## Cd38 (ADP-ribosyl cyclase/cyclic ADP-ribose hydrolase 1), Mus musculus

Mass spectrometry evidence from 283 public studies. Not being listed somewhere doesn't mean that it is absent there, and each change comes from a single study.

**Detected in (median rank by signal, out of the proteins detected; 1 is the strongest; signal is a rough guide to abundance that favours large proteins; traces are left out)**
• liver endothelial cells — no. 100 of 4100 (1 study)
• glomerular endothelial cells — no. 370 of 4000 (1 study)
• liver sinusoidal endothelial cells — no. 500 of 6500 (1 study)
• liver-recruited macrophages — no. 510 of 4600 (1 study)
• kidney glomerulus — no. 700 of 8800 (1 study)
• marginal zone B cells — no. 530 of 4900 (1 study)
• splenic marginal zone B cells — no. 530 of 4900 (1 study)
• intestinal epithelial cells — no. 660 of 7300 (1 study)
• glomeruli — no. 830 of 9700 (1 study)
• splenic red pulp macrophages — no. 740 of 6400 (1 study)
• colon epithelial cells — no. 790 of 5800 (4 studies, 660 to 1200)
• small intestine — no. 1000 of 6900 (1 study)
• small intestine epithelium — no. 830 of 4200 (2 studies, 710 to 940)
• spleen B cells — no. 1000 of 5900 (2 studies, 1000 to 1100)
• ileum — no. 1100 of 6100 (1 study)
• peritoneal macrophages — no. 1100 of 6800 (1 study)
• bEnd.3 cells — no. 1000 of 5300 (2 studies, 1000 to 1100)
• induced regulatory T cells — no. 940 of 3800 (1 study)
• proximal colon — no. 1200 of 5900 (1 study)
• distal colon — no. 1200 of 6000 (1 study)
• spinal cord macrophages — no. 1500 of 8400 (1 study)
• peritoneal exudate cells — no. 1200 of 4700 (1 study)
• brown adipose tissue — no. 1300 of 5300 (6 studies, 1000 to 2000)
• subcutaneous white adipose tissue — no. 1500 of 6100 (3 studies, 840 to 2300)
• spleen — no. 1500 of 6300 (12 studies, middle half 1200 to 2100)
• colon epithelium (Mus musculus with Citrobacter rodentium) — no. 1500 of 6300 (1 study)
• intestine — no. 1500 of 6000 (4 studies, 850 to 2600)
• jejunum — no. 1500 of 5400 (3 studies, 530 to 1500)
• cecal submucosal edema — no. 910 of 2100 (1 study)
• gonadal white adipocytes — no. 1800 of 7600 (1 study)
• colon (Mus musculus with Citrobacter rodentium) — no. 1400 of 4700 (1 study)
• cecum — no. 1400 of 4200 (1 study)
• hepatocytes — no. 1600 of 5300 (2 studies, 1200 to 2000)
• lung — no. 1600 of 5000 (20 studies, middle half 1100 to 2000)
• colon — no. 1300 of 3400 (11 studies, middle half 1100 to 1700)
• circle of Willis — no. 1400 of 4000 (1 study)
• bone marrow pro/pre-B cells — no. 1500 of 4200 (1 study)
• intestinal crypts — no. 1500 of 3800 (2 studies, 890 to 2100)
• peritoneal mast cells — no. 1700 of 4700 (1 study)
• glomerulus — no. 1600 of 4200 (5 studies, 440 to 2300)
• intestinal organoids — no. 1700 of 4600 (3 studies, 1400 to 3100)
• adipose tissue — no. 2100 of 6500 (1 study)
• epididymal white adipose tissue — no. 2000 of 5500 (4 studies, 1500 to 2900)
• liver — no. 2000 of 5200 (63 studies, middle half 1700 to 2600)
• visceral adipose tissue — no. 2600 of 8700 (1 study)
• bone marrow — no. 2500 of 7600 (2 studies, 1500 to 3500)
• right ventricle — no. 2000 of 4900 (3 studies, 1700 to 3500)
• cerebral cortex — no. 2000 of 4500 (3 studies, 880 to 4600)
• activated B cells — no. 2600 of 7800 (2 studies, 1800 to 3300)
• subcutaneous adipose tissue — no. 2800 of 8700 (1 study)
• tibialis anterior muscle — no. 1400 of 2300 (2 studies, 1100 to 1700)
• hypothalamus — no. 2400 of 6200 (6 studies, 1300 to 4100)
• B cells — no. 2500 of 6800 (2 studies, 940 to 4000)
• large intestine — no. 2700 of 7300 (1 study)
• cerebellum — no. 2500 of 6500 (4 studies, 1500 to 3100)
• femur — no. 2500 of 6200 (1 study)
• left ventricle — no. 2200 of 4900 (4 studies, 2000 to 3300)
• cortex — no. 2600 of 6700 (1 study)
• gonadal adipose tissue — no. 2600 of 6400 (1 study)
• heart left ventricle — no. 2300 of 5100 (2 studies, 2000 to 2700)
• heart — no. 2200 of 4600 (17 studies, middle half 1800 to 2600)
• forearm bone — no. 2600 of 6400 (1 study)
• gastrocnemius muscle — no. 2100 of 4100 (3 studies, 1800 to 2700)
• soleus muscle — no. 2400 of 4900 (4 studies, 1600 to 2500)
• quadriceps muscle — no. 2400 of 4700 (2 studies)
• Paneth cells — no. 2400 of 4600 (1 study)
• skeletal muscle — no. 2200 of 3800 (7 studies, 1700 to 4900)
• diaphragm — no. 2900 of 6100 (1 study)
• Paneth cells (Mus musculus with Salmonella enterica) — no. 2500 of 4600 (1 study)
• hippocampus — no. 2800 of 5800 (17 studies, middle half 2500 to 3300)
• pelvis — no. 2900 of 6100 (1 study)
• calvaria — no. 2500 of 4600 (1 study)
• brain endothelial cells — no. 2800 of 5500 (3 studies, 2600 to 3500)
• brain — no. 3100 of 6600 (13 studies, middle half 2400 to 3300)
• hepatoma cells — no. 3500 of 8600 (1 study)
• left atrium — no. 2800 of 5300 (2 studies, 1800 to 3800)
• cardiomyocytes — no. 3000 of 5800 (2 studies, 1800 to 4100)
• kidney — no. 3000 of 6000 (15 studies, middle half 2600 to 3500)
• bone marrow-derived macrophages — no. 3600 of 7800 (3 studies, 3100 to 5700)
• cardiac outflow tract — no. 3200 of 6200 (1 study)
• spinal cord stem cell cultures — no. 3600 of 7700 (1 study)
• neuroblastoma tumor — no. 3800 of 8200 (2 studies, 3000 to 4600)
• lung neutrophils — no. 2700 of 3800 (1 study)
• ovary — no. 3400 of 5900 (1 study)
• microglia — no. 3600 of 6600 (4 studies, 1100 to 5400)
• mammary xenograft tumor (Homo sapiens with Mus musculus) — no. 4000 of 8100 (1 study)
• thalamus — no. 4200 of 8800 (1 study)
• MutuDC cells — no. 3600 of 6400 (1 study)
• sciatic nerve — no. 3300 of 5200 (2 studies, 2100 to 4600)
• striatum — no. 4300 of 8300 (2 studies, 3600 to 5100)
• astrocytes — no. 3900 of 6200 (1 study)
• pancreatic islets — no. 4200 of 7200 (4 studies, 3300 to 5000)
• lung tumor — no. 3700 of 5500 (1 study)
• embryonic stem cells — no. 4200 of 6800 (7 studies, 2900 to 5000)
• dorsal root ganglion — no. 5000 of 8800 (2 studies, 4700 to 5300)
• kidney tubules — no. 4400 of 6600 (1 study)
• stomach — no. 4800 of 7700 (3 studies, 3500 to 5400)
• thoracic aorta — no. 5100 of 7900 (1 study)
• pancreas — no. 5100 of 7900 (1 study)

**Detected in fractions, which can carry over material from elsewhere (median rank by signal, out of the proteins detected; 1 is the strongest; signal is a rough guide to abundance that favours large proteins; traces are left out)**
• induced regulatory T cells, cell surface — no. 130 of 2400 (1 study)
• embryonic stem cells, cell surface — no. 240 of 1000 (1 study)
• dermal microvascular endothelial cells, extracellular vesicles — no. 490 of 3300 (1 study)
• spleen, integral membranes — no. 490 of 2200 (1 study)
• lung, nuclear extract — no. 1100 of 7400 (1 study)
• small intestinal epithelial cells, membranes — no. 1200 of 6400 (1 study)
• brain, membranes — no. 1100 of 4600 (1 study)
• T-cell blasts, exosomes — no. 1000 of 3500 (1 study)
• lung, extracellular vesicles — no. 1100 of 3600 (1 study)
• brain endothelial cells, extracellular vesicles — no. 1300 of 4900 (1 study)
• liver, cytoplasm — no. 1900 of 6600 (1 study)

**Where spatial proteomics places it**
• plasma membrane — E14TG2a cells

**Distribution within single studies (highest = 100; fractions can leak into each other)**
• spleen 100, lung 70
• cerebellum 100, hippocampus 74, cerebral cortex 19
• spleen 100, heart 96, subcutaneous white adipose tissue 87, large intestine 73, down to stomach 29
• dorsal spinal cord 100, dorsal root ganglion 26, sciatic nerve 21
• fractions of 4T1 cells: small extracellular vesicles 100, 2800 g pellet 88, large extracellular vesicles 83, motile vesicles 48, down to blebbisomes 12

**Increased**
• splenic B cells from Cd23-cre mice activated for 24 h on CD40L-expressing feeder cells with IL-4; Eif4a1 knockout vs wild type: 1.9x (n=3)
• primary B cells from mouse lymph nodes, activated in culture; rapamycin vs no rapamycin, both with anti-IgM + anti-CD40 + IL-4: 1.7x (n=3)
• primary B cells from mouse lymph nodes; MYCi361 vs untreated, both activated: 1.9x (n=3)
• splenic CD23+ B cells from mice, purified and stimulated in vitro; TLR9 ligand added vs none, in wild-type B cells stimulated with anti-IgM and anti-CD40: 1.4x (n=4)
• splenic CD23+ B cells from mice, purified and stimulated in vitro; TLR9 ligand added vs none, in Rock1 knockout B cells stimulated with anti-IgM and anti-CD40: 1.6x (n=4)
• cytoplasmic fraction of bone marrow cells from INR leukemic mice co-cultured with bone marrow endothelial cells; Compound 27 Elovl1 inhibitor (5 days) vs vehicle: 2.8x (n=3)
• membrane fraction of bone marrow cells from INR leukemic mice co-cultured with bone marrow endothelial cells; Compound 27 Elovl1 inhibitor (7 days) vs vehicle: 2.7x (n=3)
• bone marrow-derived macrophages from mice; LPS (24 h) vs untreated, wild type: 7x (n=3)
• bone marrow-derived macrophages from mice; LPS (48 h) vs untreated, wild type: 14x (n=3)
• bone marrow-derived macrophages differentiated in vitro with M-CSF from C57BL/6J mice; LPS (10 ng/ml, 24 h) vs untreated: 4.4x (n=4)
• brain of C57BL/6J mice; 4 weeks vs 1 week of age: 8.6x (n=9)
• primary CD4+ T cells from mice transduced with a Foxk1 vector vs primary CD4+ T cells from mice transduced with an empty vector; FOXK1 overexpression vs empty vector, both activated with CD3/CD28 for 48 h: 1.6x (n=4)
• EpCAM+ colonic epithelial cells sorted from distal colon of C57BL/6 mice; wild-type C. rodentium-attached cells (6 dpi) vs uninfected: 2.7x (n=3)
• EpCAM+ colonic epithelial cells sorted from distal colon of C57BL/6 mice; CRM12 C. rodentium-attached cells (6 dpi) vs uninfected: 2.4x (n=3)
• EpCAM+ colonic epithelial cells sorted from distal colon of C57BL/6 mice; C. rodentium-attached vs non-attached cells, wild-type infection at 6 dpi: 1.3x (n=3)
• distal colon of mice; treated vs untreated: 1.6x (n=8)
• intestinal epithelial cells isolated from the colon of mice; wild-type Citrobacter rodentium infection vs uninfected: 2.1x (n=2)
• mini-gut organoids grown from mouse Lgr5+ intestinal stem cells in Matrigel; differentiated enterocyte-like state (Wnt inhibition with IWP-2) vs crypt-like state (Wnt stimulation with CHIR99021): 2.8x (n=3)
• mini-gut organoids grown in Matrigel from mouse Lgr5+ intestinal stem cells; differentiated (Wnt inhibition, IWP-2) vs crypt-like (Wnt stimulation, CHIR99021): 2.8x (n=3)
• Lin-negative leukemia stem cells sorted from spleens of leukemic mice; Slc6a6 (TauT) knockout vs wild type: 1.8x (n=5)
• liver of BALB/c nude mice; SEKI melanoma xenograft cachexia vs tumour-free controls, females: 1.4x (n=2)
• mouse macrophages in culture; Neisseria OMVs (50 µg/mL, 24 h) vs PBS: 15x (n=3)
• macrophages differentiated in culture from mouse Hoxb8 progenitors with M-CSF; LPS (100 ng/ml, 24 h) vs untrained: 4.9x (n=4)
• macrophages differentiated in culture from mouse Hoxb8 progenitors with M-CSF; poly(I:C) (10 µg/ml, 24 h) vs untrained: 2.9x (n=4)
• pancreatic islets of female mice; beta-cell Vps41 knockout vs floxed control: 1.6x (n=3)
• proximal colon of mice; treated vs untreated: 1.6x (n=8)
• sciatic nerve of 4-week-old male mice; spared nerve injury vs sham surgery, 7 days after: 1.7x (n=6)
• back skin of adult mice; imiquimod with vehicle gel vs vehicle gel only: 2.4x (n=6)
• spleen of C57BL/6J mice; 4 weeks vs 1 week of age: 3.9x (n=10)
• synaptic membrane fraction from striatum of mice; glutamatergic neuron-specific Fbxo7 knockout vs wild type: 2x (n=3)
• murine T cells; hypoxia vs normoxia, wild type: 3.7x (n=4)

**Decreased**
• primary B cells from mouse lymph nodes, activated in culture; LPS + IL-4 stimulation vs naive: 2.3x (n=3)
• primary B cells from mouse lymph nodes; activated vs naive: 3.7x (n=3)
• CD19+ B cells sorted from lymph nodes of adult C57BL/6 mice; LPS and IL-4 (24 h) vs naive: 2.5x (n=3)
• B cells purified from lymph nodes of adult C57BL/6 mice; anti-CD40 + IL-4 (40 h) vs naive: 5.2x (n=3)
• B cells purified from lymph nodes of adult C57BL/6 mice; anti-IgM (40 h) vs naive: 2.7x (n=3)
• B cells purified from lymph nodes of adult C57BL/6 mice; anti-IgM + anti-CD40 (40 h) vs naive: 5x (n=3)
• B cells purified from lymph nodes of adult C57BL/6 mice; anti-IgM + anti-CD40 + IL-4 (40 h) vs naive: 14x (n=3)
• B cells purified from lymph nodes of adult C57BL/6 mice; anti-IgM + IL-4 (40 h) vs naive: 11x (n=3)
• sorted CD45-intermediate B220-intermediate IgM-negative pro- and pre-B cell precursors from bone marrow of mice; leukemia with homozygous mutant IL7R vs control pro/pre-B cells: 3x (n=3)
• mouse embryonic stem cells (E14TG2a) differentiated towards epiblast-like cells; 48 h of epiblast-like cell induction vs untreated: 4.2x (n=4)
• mouse embryonic stem cells (E14TG2a) differentiated towards epiblast-like cells; 72 h of epiblast-like cell induction vs untreated: 7.3x (n=4)
• hippocampus of adult mice; type 2 diabetes (DMSO vehicle) vs healthy control: 1.7x (n=4)
• livers of adult female mice after 24 h fasting; hepatocyte Tsc1 knockout with RagA GTP vs wild type: 1.6x (n=4)
• cytoplasmic fraction of livers from 3-month-old C57BL/6 mice; hepatocyte-specific Atg7 knockout vs control: 2.2x
• lung of mice; Bothrops jararaca venom (3 h) vs saline: 1.8x (n=6)
• CD11b-positive microglia isolated from cerebrum of mice; APP NL-G-F knock-in vs wild type, 12 months old: 2.1x (n=3)
• primary hepatocytes isolated from liver of adult male C57BL/6NTac mice and 2D-cultured vs liver of adult male C57BL/6NTac mice; 24 h 2D culture of primary hepatocytes vs whole liver: 2.4x (n=8)

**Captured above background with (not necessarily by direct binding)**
• cerebellum homogenates of 5-week-old mice; photosensitizer compound 2 vs control compound: 23x (n=3)
• primary hippocampal neurons from wild-type neonatal mice cultured to DIV12, biotinylated by antibody-guided proximity labeling; anti-IgLON5 antibody-induced IgLON5 cluster proximity labeling vs control IgG labeling: quantified only in anti-IgLON5 (n=4)

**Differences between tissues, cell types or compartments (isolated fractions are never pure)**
• extracellular vesicles from mouse 4T1 breast cancer cells; MoVes vs small EVs: 1.8x lower (n=3)
• extracellular vesicles from mouse 4T1 breast cancer cells; MoVes vs large EVs: 2x lower (n=3)
• Mus musculus; brain capillary fraction vs whole brain lysate: 9.3x higher (n=4)
• Mus musculus; dorsal spinal cord vs dorsal root ganglia: 3.9x higher (n=6)
• Mus musculus nuclear extract; kidney vs liver, ZT4: 1.7x higher (n=3)
• Mus musculus nuclear extract; kidney vs liver, ZT10: 1.9x lower (n=3)
• Mus musculus; Lgr5-high cells vs Lgr5-low cells: 1.9x higher (n=12)
• Mus musculus; liver vs brain: 1.6x higher (n=2)
• Mus musculus; lung vs kidney: quantified only in lung (n=3)
• Mus musculus nuclear extract; lung vs liver, ZT7: 3.7x higher (n=3)
• Mus musculus nuclear extract; lung vs liver, ZT10: 4.2x higher (n=3)
• Mus musculus; mesangial cells vs endothelial cells: 90x lower (n=5)
• Mus musculus; sorted mast cells vs total peritoneal exudate cells: 3.4x lower (n=6)
• Mus musculus; epithelial cell-enriched fraction vs whole jejunum tissue: 1.5x higher (n=9)
• Mus musculus T-cell blasts; exosomes vs parental cell lysate: 12x higher (n=3)
• Mus musculus T-cell blasts; TIS vs parental cell lysate: 18x higher (n=3)
• Mus musculus T-cell blasts; exosomes vs parental cell lysate: 30x higher (n=3)
• Mus musculus; thymus vs spleen: quantified only in spleen (n=3)

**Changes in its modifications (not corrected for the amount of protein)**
• Y4 phosphotyrosine (P56528): mouse NMuMG mammary epithelial cells stably expressing the indicated construct; Fgfr2 lacking exon 18 vs full-length Fgfr2: 5.9x higher (n=3)